## Escherichia coli pfkA (ATP-dependent 6-phosphofructokinase isozyme 1)

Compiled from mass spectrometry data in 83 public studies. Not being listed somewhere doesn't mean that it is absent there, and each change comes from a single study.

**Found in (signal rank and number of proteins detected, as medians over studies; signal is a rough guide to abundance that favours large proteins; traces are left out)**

cultured cells (Escherichia coli with Eggerthella lenta) [#73 of 1300 (1 study)]
biofilm [#210 of 2100 (2 studies, 150 to 280)]
cultured cells (Escherichia coli with Escherichia phage hildybeyeler) [#230 of 2400 (1 study)]
adhered cells [#190 of 1000 (1 study)]
cultured cells [#260 of 1600 (70 studies, middle half 170 to 330)]
cultured cells (Escherichia coli with Piromyces finnis) [#260 of 1600 (1 study)]
cultured cells (Escherichia coli with Escherichia virus T7) [#410 of 2700 (1 study)]
SNU-C5 cells (Homo sapiens with Escherichia coli) [#4200 of 9100 (1 study)]

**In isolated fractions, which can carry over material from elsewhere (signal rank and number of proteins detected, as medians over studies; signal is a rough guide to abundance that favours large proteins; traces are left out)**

cultured cells, soluble fraction [#90 of 2100 (1 study)]
culture medium (Escherichia phage lambda with Escherichia coli) [#120 of 1500 (1 study)]
cultured cells, soluble high molecular weight fraction [#210 of 1800 (1 study)]
cultured cells, Tris-soluble fraction [#150 of 830 (1 study)]
cultured cells, extracellular vesicles [#150 of 750 (1 study)]
cultured cells, insoluble fraction [#290 of 1900 (3 studies, 170 to 370)]
cultured cells, 20S particles [#270 of 1100 (1 study)]
cultured cells, inclusion bodies [#310 of 1100 (1 study)]

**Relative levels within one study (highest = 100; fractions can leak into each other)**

fractions of cultured cells: Tris-soluble fraction 100

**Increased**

periplasmic hGH production (DsbA signal peptide) vs empty vector [Escherichia coli W3110 Δrha cells carrying a rhamnose-inducible expression vector, grown in LB]: 2.1x (n=3)
periplasmic hGH production (Hbp signal peptide) vs empty vector [Escherichia coli W3110 Δrha cells carrying a rhamnose-inducible expression vector, grown in LB]: 1.9x (n=3)
periplasmic hGH production (OmpA signal peptide) vs empty vector [Escherichia coli W3110 Δrha cells carrying a rhamnose-inducible expression vector, grown in LB]: 1.7x (n=3)
periplasmic hGH production (PhoA signal peptide) vs empty vector [Escherichia coli W3110 Δrha cells carrying a rhamnose-inducible expression vector, grown in LB]: 1.9x (n=3)
5x rnpA49 amplification vs rnpA49 parent, both at 30 C [Escherichia coli K-12 MG1655 cultures]: 1.3x (n=2)
tusA deletion vs wild type [Escherichia coli BW25113 cells grown anaerobically in LB with nitrate]: 1.6x (n=3)
EPEC-0 infection (2 h) vs uninfected [human SNU-C5 colorectal cancer cells]: 13x (n=2)
EPEC-1 infection (2 h) vs uninfected [human SNU-C5 colorectal cancer cells]: 56x (n=2)
EPEC-2 infection (2 h) vs uninfected [human SNU-C5 colorectal cancer cells]: 57x (n=2)
EPEC-1 TirAA infection (2 h) vs uninfected [human SNU-C5 colorectal cancer cells]: 77x (n=2)

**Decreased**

dnaKJ deletion vs wild type [Escherichia coli MG1655 cells grown in LB]: 1.8x (n=2)
dnaKJ and lon deletion vs wild type [Escherichia coli MG1655 cells grown in LB]: 1.8x (n=2)
human serum vs RPMI medium, 2 h [Escherichia coli clinical strain MS14387 cells]: 1.5x (n=6)
aerobic vs anaerobic growth, wild type [uropathogenic Escherichia coli CFT073 cells grown in MOPS glucose minimal medium]: 3.7x (n=3)
aerobic vs anaerobic growth, wild type [Escherichia coli K-12 MG1655 cells grown in MOPS glucose minimal medium]: 3.2x (n=3)
sdsR deletion vs wild type [Escherichia coli K-12 MG1655 cells grown in Gutnick minimal medium and nitrogen-starved for 24 h]: 1.5x (n=3)

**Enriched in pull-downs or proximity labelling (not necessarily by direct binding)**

phosphohistidine analog probe pull-down vs methyl control probe pull-down [photoaffinity probe streptavidin pull-downs from Escherichia coli K-12 lysate]: 7.5x (n=3)

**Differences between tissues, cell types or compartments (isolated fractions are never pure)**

Tris/Triton X-100-soluble fraction vs Tris-soluble fraction [Escherichia coli K-12 MG1655 cells grown in LB to early stationary phase]: quantified only in Tris-soluble (n=3)